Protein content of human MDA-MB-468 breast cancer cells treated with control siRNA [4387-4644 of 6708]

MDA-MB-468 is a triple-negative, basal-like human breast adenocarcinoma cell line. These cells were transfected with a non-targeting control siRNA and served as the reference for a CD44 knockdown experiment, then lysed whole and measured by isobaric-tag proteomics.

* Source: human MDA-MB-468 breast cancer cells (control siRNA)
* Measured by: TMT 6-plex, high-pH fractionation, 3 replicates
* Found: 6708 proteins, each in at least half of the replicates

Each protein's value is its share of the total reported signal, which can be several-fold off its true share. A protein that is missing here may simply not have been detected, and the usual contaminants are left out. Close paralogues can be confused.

NQO1 (NAD(P)H dehydrogenase [quinone] 1): 25 ppm; MGA (MAX gene-associated protein): 25 ppm; FKBP14 (Peptidyl-prolyl cis-trans isomerase FKBP14): 25 ppm; KMT2D (Histone-lysine N-methyltransferase 2D): 25 ppm; SZRD1 (SUZ RNA-binding domain-containing): 25 ppm; SGF29 (SAGA-associated factor 29): 25 ppm; TRAPPC5 (Trafficking protein particle complex subunit 5): 25 ppm; KHDC4 (KH homology domain-containing protein 4): 25 ppm; MRPL53 (Large ribosomal subunit protein mL53): 25 ppm; SYF2 (Pre-mRNA-splicing factor SYF2): 25 ppm; MTFR1L (Mitochondrial fission regulator 1-like): 24 ppm; CBR4 (3-oxoacyl-[acyl-carrier-protein] reductase): 24 ppm; PPP1R14B (Protein phosphatase 1 regulatory subunit 14B): 24 ppm; B3GAT3 (Galactosylgalactosylxylosylprotein 3-beta-glucuronosyltransferase 3): 24 ppm; RNF25 (E3 ubiquitin-protein ligase RNF25): 24 ppm; UFM1 (Ubiquitin-fold modifier 1): 24 ppm; GOSR2 (Golgi SNAP receptor complex member 2): 24 ppm; ANKRD44 (Serine/threonine-protein phosphatase 6 regulatory ankyrin repeat subunit B): 24 ppm; TCIRG1 (V-type proton ATPase 116 kDa subunit a 3): 24 ppm; DHODH (Dihydroorotate dehydrogenase (quinone), mitochondrial): 24 ppm; ZFAND2B (AN1-type zinc finger protein 2B): 24 ppm; GIT1 (ARF GTPase-activating protein GIT1): 24 ppm; DNAJB14 (DnaJ homolog subfamily B member 14): 24 ppm; WDR62 (WD repeat-containing protein 62): 24 ppm; GUK1 (Guanylate kinase): 24 ppm.
MCUR1 (Mitochondrial calcium uniporter regulator 1): 24 ppm; ALG5 (Dolichyl-phosphate beta-glucosyltransferase): 24 ppm; MAP2K4 (Dual specificity mitogen-activated protein kinase kinase 4): 24 ppm; HECTD4 (Probable E3 ubiquitin-protein ligase HECTD4): 24 ppm; INTS12 (Integrator complex subunit 12): 24 ppm; LRIF1 (Ligand-dependent nuclear receptor-interacting factor 1): 24 ppm; ARHGEF10L (Rho guanine nucleotide exchange factor 10-like protein): 24 ppm; PARD6B (Partitioning defective 6 homolog beta): 24 ppm; ZBTB7B (Zinc finger and BTB domain-containing protein 7B): 24 ppm; RUSF1 (RUS family member 1): 24 ppm; PIKFYVE (1-phosphatidylinositol 3-phosphate 5-kinase): 24 ppm; PHAX (Phosphorylated adapter RNA export protein): 24 ppm; SP110 (Sp110 nuclear body protein): 24 ppm; MED6 (Mediator of RNA polymerase II transcription subunit 6): 24 ppm; HIF1AN (Hypoxia-inducible factor 1-alpha inhibitor): 24 ppm; FDX1 (Adrenodoxin, mitochondrial): 24 ppm; SHB (SH2 domain-containing adapter protein B): 24 ppm; ZSWIM8 (Zinc finger SWIM domain-containing protein 8): 24 ppm; RAB24 (Ras-related protein Rab-24): 24 ppm; KRAS (GTPase KRas): 24 ppm; YJU2 (Splicing factor YJU2): 24 ppm; TMEM192 (Transmembrane protein 192): 24 ppm; CDK18 (Cyclin-dependent kinase 18): 24 ppm; PRCC (Proline-rich protein PRCC): 24 ppm; CHCHD6 (MICOS complex subunit MIC25): 24 ppm.
BCL7B (B-cell CLL/lymphoma 7 protein family member B): 24 ppm; DVL3 (Segment polarity protein dishevelled homolog DVL-3): 24 ppm; REPIN1 (DNA-binding protein REPIN1): 24 ppm; FPGT (Fucose-1-phosphate guanylyltransferase): 24 ppm; CPEB4 (Cytoplasmic polyadenylation element-binding protein 4): 24 ppm; CTNNA1 (Catenin alpha-1): 24 ppm; FBXW11 (F-box/WD repeat-containing protein 11): 24 ppm; DDX19B (ATP-dependent RNA helicase DDX19B): 24 ppm; TRAPPC2L (Trafficking protein particle complex subunit 2-like protein): 24 ppm; ENG (Endoglin): 24 ppm; ZNF280C (Zinc finger protein 280C): 24 ppm; ZNG1B (Zinc-regulated GTPase metalloprotein activator 1B): 24 ppm; STX17 (Syntaxin-17): 24 ppm; PIK3C3 (Phosphatidylinositol 3-kinase catalytic subunit type 3): 24 ppm; DGKA (Diacylglycerol kinase alpha): 24 ppm; RPS6KB1 (Ribosomal protein S6 kinase beta-1): 24 ppm; ICA1 (Islet cell autoantigen 1): 24 ppm; OTUD7B (OTU domain-containing protein 7B): 24 ppm; SHROOM3 (Protein Shroom3): 24 ppm; SETD7 (Histone-lysine N-methyltransferase SETD7): 24 ppm; STX6 (Syntaxin-6): 24 ppm; MYL6B (Myosin light chain 6B): 24 ppm; ZNF106 (Zinc finger protein 106): 24 ppm; FRMD8 (FERM domain-containing protein 8): 24 ppm; ZWINT (Outer kinetochore KNL1 complex subunit ZWINT): 24 ppm.
RGPD8 (RANBP2-like and GRIP domain-containing protein 8): 24 ppm; SLC29A1 (Equilibrative nucleoside transporter 1): 23 ppm; ANXA8L1 (Annexin): 23 ppm; EFR3A (Protein EFR3 homolog A): 23 ppm; CGGBP1 (CGG triplet repeat-binding protein 1): 23 ppm; DICER1 (Endoribonuclease Dicer): 23 ppm; BARD1 (BRCA1-associated RING domain protein 1): 23 ppm; DHX40 (Probable ATP-dependent RNA helicase DHX40): 23 ppm; POP4 (Ribonuclease P protein subunit p29): 23 ppm; ANKRD13A (Ankyrin repeat domain-containing protein 13A): 23 ppm; LRRFIP2 (Leucine-rich repeat flightless-interacting protein 2): 23 ppm; PMS1 (PMS1 protein homolog 1): 23 ppm; ABR (Active breakpoint cluster region-related protein): 23 ppm; FGD3 (FYVE, RhoGEF and PH domain-containing protein 3): 23 ppm; MED27 (Mediator of RNA polymerase II transcription subunit 27): 23 ppm; TCF25 (Ribosome quality control complex subunit TCF25): 23 ppm; ATP9A (Probable phospholipid-transporting ATPase IIA): 23 ppm; PIH1D1 (PIH1 domain-containing protein 1): 23 ppm; MALT1 (Mucosa-associated lymphoid tissue lymphoma translocation protein 1): 23 ppm; CEP250 (Centrosome-associated protein CEP250): 23 ppm; ZNF346 (Zinc finger protein 346): 23 ppm; KDM4A (Lysine-specific demethylase 4A): 23 ppm; DPAGT1 (UDP-N-acetylglucosamine--dolichyl-phosphate N-acetylglucosaminephosphotransferase): 23 ppm; TRIT1 (tRNA dimethylallyltransferase): 23 ppm; PCYOX1L (Prenylcysteine oxidase 1-like): 23 ppm.
CCNT1 (Cyclin-T1): 23 ppm; CYB5R4 (Cytochrome b5 reductase 4): 23 ppm; PLEKHA6 (Pleckstrin homology domain-containing family A member 6): 23 ppm; KIF16B (Kinesin-like protein KIF16B): 23 ppm; CALCOCO1 (Calcium-binding and coiled-coil domain-containing protein 1): 23 ppm; RPF1 (Ribosome production factor 1): 23 ppm; COA6 (Cytochrome c oxidase assembly factor 6 homolog): 23 ppm; CDCP1 (CUB domain-containing protein 1): 23 ppm; POLR3C (DNA-directed RNA polymerase III subunit RPC3): 23 ppm; VPS37A (Vacuolar protein sorting-associated protein 37A): 23 ppm; PPCDC (Phosphopantothenoylcysteine decarboxylase): 23 ppm; TAX1BP3 (Tax1-binding protein 3): 23 ppm; ZNF593 (Zinc finger protein 593): 23 ppm; ZZEF1 (Zinc finger ZZ-type and EF-hand domain-containing protein 1): 23 ppm; ARPP19 (cAMP-regulated phosphoprotein 19): 23 ppm; TRAPPC11 (Trafficking protein particle complex subunit 11): 23 ppm; ARHGEF17 (Rho guanine nucleotide exchange factor 17): 23 ppm; SFSWAP (Splicing factor, suppressor of white-apricot homolog): 23 ppm; CENPC (Centromere protein C): 23 ppm; EPHB3 (Ephrin type-B receptor 3): 23 ppm; OSBPL1A (Oxysterol-binding protein-related protein 1): 23 ppm; CHMP4A (Charged multivesicular body protein 4a): 22 ppm; TMBIM6 (Bax inhibitor 1): 22 ppm; TAF4 (Transcription initiation factor TFIID subunit 4): 22 ppm; MIDEAS (Mitotic deacetylase-associated SANT domain protein): 22 ppm.
TSPAN15 (Tetraspanin-15): 22 ppm; USP25 (Ubiquitin carboxyl-terminal hydrolase 25): 22 ppm; PHF23 (PHD finger protein 23): 22 ppm; ZC3H7A (Zinc finger CCCH domain-containing protein 7A): 22 ppm; GNAI2 (Guanine nucleotide-binding protein G(i) subunit alpha-2): 22 ppm; TRAPPC6B (Trafficking protein particle complex subunit 6B): 22 ppm; CDAN1 (Codanin-1): 22 ppm; BEND3 (BEN domain-containing protein 3): 22 ppm; UBE2G2 (Ubiquitin-conjugating enzyme E2 G2): 22 ppm; RHOT1 (Mitochondrial Rho GTPase 1): 22 ppm; SYVN1 (E3 ubiquitin-protein ligase synoviolin): 22 ppm; C12orf57 (Protein C10): 22 ppm; SLC1A3 (Excitatory amino acid transporter 1): 22 ppm; KIAA2013 (Uncharacterized protein KIAA2013): 22 ppm; FANCD2 (Fanconi anemia group D2 protein): 22 ppm; MACO1 (Macoilin): 22 ppm; TAMM41 (Phosphatidate cytidylyltransferase, mitochondrial): 22 ppm; TIMM17B (Mitochondrial import inner membrane translocase subunit Tim17-B): 22 ppm; JMJD1C (Probable JmjC domain-containing histone demethylation protein 2C): 22 ppm; IMPDH1 (Inosine-5'-monophosphate dehydrogenase 1): 22 ppm; KIF18A (Kinesin-like protein KIF18A): 22 ppm; HAUS5 (HAUS augmin-like complex subunit 5): 22 ppm; USP54 (Ubiquitin carboxyl-terminal hydrolase 54): 22 ppm; PICK1 (PRKCA-binding protein): 22 ppm; TFB1M (Dimethyladenosine transferase 1, mitochondrial): 22 ppm.
TRAPPC14 (Trafficking protein particle complex subunit 14): 22 ppm; ERBIN (Erbin): 22 ppm; MKRN1 (E3 ubiquitin-protein ligase makorin-1): 22 ppm; CASZ1 (Zinc finger protein castor homolog 1): 22 ppm; PLPP2 (Phospholipid phosphatase 2): 22 ppm; DMD (Dystrophin): 22 ppm; ACP6 (Lysophosphatidic acid phosphatase type 6): 22 ppm; PPM1F (Protein phosphatase 1F): 22 ppm; TUT4 (Terminal uridylyltransferase 4): 22 ppm; EHBP1 (EH domain-binding protein 1): 22 ppm; SERPINB8 (Serpin B8): 22 ppm; WLS (Protein wntless homolog): 22 ppm; NSD2 (Histone-lysine N-methyltransferase NSD2): 22 ppm; PLEKHF1 (Pleckstrin homology domain-containing family F member 1): 22 ppm; AIFM2 (Ferroptosis suppressor protein 1): 22 ppm; ACADSB (Short/branched chain specific acyl-CoA dehydrogenase, mitochondrial): 22 ppm; AKT1S1 (Proline-rich AKT1 substrate 1): 22 ppm; PRAF2 (PRA1 family protein 2): 22 ppm; SYNJ2 (Synaptojanin-2): 22 ppm; TSSC1 (Protein TSSC1): 22 ppm; MLLT1 (Protein ENL): 22 ppm; SESTD1 (SEC14 domain and spectrin repeat-containing protein 1): 22 ppm; IFIH1 (Interferon-induced helicase C domain-containing protein 1): 22 ppm; SLC35E1 (Solute carrier family 35 member E1): 22 ppm; CHAC2 (Glutathione-specific gamma-glutamylcyclotransferase 2): 22 ppm.
PEX1 (Peroxisomal ATPase PEX1): 22 ppm; GABPB1 (GA-binding protein subunit beta-1): 22 ppm; NGRN (Neugrin): 22 ppm; RBFA (Putative ribosome-binding factor A, mitochondrial): 22 ppm; EHHADH (Peroxisomal bifunctional enzyme): 22 ppm; PUSL1 (tRNA pseudouridine synthase-like 1): 22 ppm; NEDD4 (E3 ubiquitin-protein ligase NEDD4): 22 ppm; PUDP (Pseudouridine-5'-phosphatase): 22 ppm; RAB17 (Ras-related protein Rab-17): 22 ppm; UQCC2 (Ubiquinol-cytochrome c reductase complex assembly factor 2): 22 ppm; IFRD1 (Interferon-related developmental regulator 1): 22 ppm; TMEM237 (Transmembrane protein 237): 22 ppm; NR2C2AP (Nuclear receptor 2C2-associated protein): 22 ppm; RCSD1 (CapZ-interacting protein): 22 ppm; FOXK2 (Forkhead box protein K2): 22 ppm; CRLF3 (Cytokine receptor-like factor 3): 22 ppm; SLC37A4 (Glucose-6-phosphate exchanger SLC37A4): 22 ppm; PTBP2 (Polypyrimidine tract-binding protein 2): 22 ppm; TFAP2C (Transcription factor AP-2 gamma): 22 ppm; SIL1 (Nucleotide exchange factor SIL1): 22 ppm; RHBDF2 (Inactive rhomboid protein 2): 22 ppm; ARHGEF37 (Rho guanine nucleotide exchange factor 37): 22 ppm; MIER1 (Mesoderm induction early response protein 1): 22 ppm; FMC1 (Protein FMC1 homolog): 22 ppm; CACUL1 (CDK2-associated and cullin domain-containing protein 1): 22 ppm.
NCAPH2 (Condensin-2 complex subunit H2): 22 ppm; HAUS7 (HAUS augmin-like complex subunit 7): 22 ppm; AAR2 (Protein AAR2 homolog): 22 ppm; AK5 (Adenylate kinase isoenzyme 5): 22 ppm; RRAGA (Ras-related GTP-binding protein A): 22 ppm; SNX15 (Sorting nexin-15): 22 ppm; CTCF (Transcriptional repressor CTCF): 22 ppm; TRIM27 (Zinc finger protein RFP): 22 ppm; PSEN1 (Presenilin-1): 22 ppm; ZC3HC1 (Zinc finger C3HC-type protein 1): 22 ppm; DMXL1 (DmX-like protein 1): 22 ppm; FPGS (Folylpolyglutamate synthase, mitochondrial): 22 ppm; IFT74 (Intraflagellar transport protein 74 homolog): 22 ppm; ZNFX1 (NFX1-type zinc finger-containing protein 1): 22 ppm; AFTPH (Aftiphilin): 22 ppm; MED20 (Mediator of RNA polymerase II transcription subunit 20): 22 ppm; NFATC2IP (NFATC2-interacting protein): 22 ppm; BLTP3B (Bridge-like lipid transfer protein family member 3B): 22 ppm; HAUS8 (HAUS augmin-like complex subunit 8): 21 ppm; R3HCC1 (R3H and coiled-coil domain-containing protein 1): 21 ppm; ARFIP2 (Arfaptin-2): 21 ppm; WIPI1 (WD repeat domain phosphoinositide-interacting protein 1): 21 ppm; NKAP (NF-kappa-B-activating protein): 21 ppm; CSRP2 (Cysteine and glycine-rich protein 2): 21 ppm; VMA12 (Vacuolar ATPase assembly protein VMA12): 21 ppm.
AGO3 (Protein argonaute-3): 21 ppm; OS9 (Protein OS-9): 21 ppm; LCOR (Ligand-dependent corepressor): 21 ppm; MAFG (Transcription factor MafG): 21 ppm; TRAFD1 (TRAF-type zinc finger domain-containing protein 1): 21 ppm; NFYB (Nuclear transcription factor Y subunit beta): 21 ppm; MLF2 (Myeloid leukemia factor 2): 21 ppm; ZNRD2 (Protein ZNRD2): 21 ppm; CBX2 (Chromobox protein homolog 2): 21 ppm; SPTY2D1 (Protein SPT2 homolog): 21 ppm; LLPH (Protein LLP homolog): 21 ppm; MTMR1 (Myotubularin-related protein 1): 21 ppm; CIR1 (Corepressor interacting with RBPJ 1): 21 ppm; CEP76 (Centrosomal protein of 76 kDa): 21 ppm; BUD13 (BUD13 homolog): 21 ppm; SLC39A14 (Metal cation symporter ZIP14): 21 ppm; XRCC4 (DNA repair protein XRCC4): 21 ppm; FIBP (Acidic fibroblast growth factor intracellular-binding protein): 21 ppm; KDELR1 (ER lumen protein-retaining receptor 1): 21 ppm; C19orf47 (Uncharacterized protein C19orf47): 21 ppm; KDM1B (Lysine-specific histone demethylase 2): 21 ppm; MT-ND5 (NADH-ubiquinone oxidoreductase chain 5): 21 ppm; DCAKD (Dephospho-CoA kinase domain-containing protein): 21 ppm; SUDS3 (Sin3 histone deacetylase corepressor complex component SDS3): 21 ppm; ENO2 (Gamma-enolase): 21 ppm.
SORBS3 (Vinexin): 21 ppm; GBA2 (Non-lysosomal glucosylceramidase): 21 ppm; MCL1 (Induced myeloid leukemia cell differentiation protein Mcl-1): 21 ppm; MAFF (Transcription factor MafF): 21 ppm; TTC39B (Tetratricopeptide repeat protein 39B): 21 ppm; MRPS14 (Small ribosomal subunit protein uS14m): 21 ppm; DPP4 (Dipeptidyl peptidase 4): 21 ppm; RBM6 (RNA-binding protein 6): 21 ppm.